## KRT4 – Keratin, type II cytoskeletal 4 in Homo sapiens

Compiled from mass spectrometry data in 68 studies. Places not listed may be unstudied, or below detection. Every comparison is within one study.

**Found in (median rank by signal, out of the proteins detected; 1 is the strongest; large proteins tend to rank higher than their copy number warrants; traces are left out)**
esophageal epithelium: no. 1 of 2500 (1 study)
esophagus: no. 2 of 2800 (6 studies, 1 to 9)
saliva (microbial community with Homo sapiens): no. 2 of 1200 (2 studies, 2 to 3)
head and neck squamous cell carcinoma tumor: no. 19 of 9200 (1 study)
dental plaque (microbial community with Homo sapiens): no. 11 of 2500 (1 study)
cervix: no. 5 of 460 (1 study)
epidermis of skin equivalent: no. 20 of 3700 (1 study)
ocular surface: no. 25 of 1600 (1 study)
skin organoid epidermis: no. 55 of 7100 (1 study)
organotypic epidermis: no. 57 of 6700 (1 study)
gingival crevicular fluid (Homo sapiens with microbial community): no. 42 of 2500 (1 study)
upper respiratory tract swabs (Homo sapiens with Severe acute respiratory syndrome coronavirus 2): no. 32 of 1200 (1 study)
buccal epithelial cells: no. 25 of 440 (1 study)
medulla oblongata: no. 72 of 2900 (1 study)
sweat: no. 49 of 920 (2 studies, 47 to 51)
epidermis: no. 61 of 1000 (3 studies, 55 to 240)
sputum: no. 76 of 1200 (4 studies, 3 to 190)
tonsil: no. 140 of 3600 (2 studies, 95 to 180)
saliva: no. 59 of 530 (14 studies, middle half 5 to 120)
oral squamous cell carcinoma tissue: no. 150 of 1700 (1 study)
oral squamous cell carcinoma: no. 300 of 4600 (1 study)
HaCaT cells: no. 200 of 2000 (8 studies, middle half 64 to 620)
N/TERT-1 keratinocytes: no. 370 of 6900 (1 study)
thyroid: no. 220 of 2200 (1 study)
stratum corneum: no. 320 of 3500 (1 study)
SiHa cells: no. 260 of 1400 (1 study)
occipital cortex: no. 470 of 3800 (1 study)
seminal vesicle: no. 420 of 1800 (1 study)
temporal lobe: no. 620 of 3800 (1 study)
parietal cortex: no. 620 of 3700 (1 study)
placenta: no. 530 of 2500 (1 study)
melanoma: no. 1100 of 6100 (2 studies, 900 to 1200)
hair shaft: no. 290 of 440 (1 study)
endometrium: no. 890 of 4000 (1 study)
dermis: no. 840 of 2500 (2 studies, 400 to 1300)
teratoma: no. 1100 of 3400 (1 study)
A431 cells: no. 2500 of 4400 (1 study)
A549 cells: no. 4200 of 8200 (1 study)

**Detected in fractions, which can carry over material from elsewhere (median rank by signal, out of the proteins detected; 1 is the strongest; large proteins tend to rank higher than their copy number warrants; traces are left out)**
salivary pellicle, 3-min pellicle: no. 22 of 350 (1 study)
saliva, extracellular vesicles: no. 40 of 900 (2 studies, 26 to 54)
salivary pellicle, pellicle: no. 31 of 450 (1 study)
HaCaT cells, culture medium: no. 180 of 1300 (1 study)
keratinocytes, culture medium: no. 320 of 1200 (1 study)

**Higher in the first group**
conditioned medium from UVA-irradiated NHEK vs from non-irradiated NHEK, in human HaCaT keratinocyte cell line: 2.9x (n=7)
filaggrin shRNA knockdown vs scrambled shRNA control, in human HaCaT keratinocyte cells transduced with lentiviral shRNA: 4.2x (n=4)
day 17 of differentiation vs day 0, in human induced pluripotent stem cells differentiated into keratinocytes in culture: 12x (n=5)

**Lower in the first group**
oral squamous cell carcinoma vs normal-looking adjacent mucosa, in buccal mucosa tissue of human patients: 260x (n=4)
active eosinophilic esophagitis vs controls without active disease, in esophageal biopsies from people: 4.5x (n=15)
Barrett's esophagus vs normal esophagus, in esophageal biopsies from humans: 82x (n=5)
eosinophilic esophagitis vs healthy control, in esophageal epithelial biopsies from adults: 1.8x (n=10)
TNF-α vs vehicle control, in human HaCaT keratinocyte cell pellets: 1.8x (n=5)
IL-1β vs vehicle control, in culture medium of human HaCaT keratinocytes: 2.4x (n=5)
TNF-α (10 ng/ml) vs untreated, in human HaCaT keratinocytes: 1.8x (n=6)
passage 0 vs day 17 of differentiation, in human induced pluripotent stem cells differentiated into keratinocytes in culture: 13x (n=5)
0.22 um filtration vs non-processed, in stimulated whole saliva pooled from healthy adult volunteers: 140x (n=3)
0.45 um filtration vs non-processed, in stimulated whole saliva pooled from healthy adult volunteers: 160x (n=3)
pasteurization (65 C, 30 min) vs non-processed, in stimulated whole saliva pooled from healthy adult volunteers: 230x (n=3)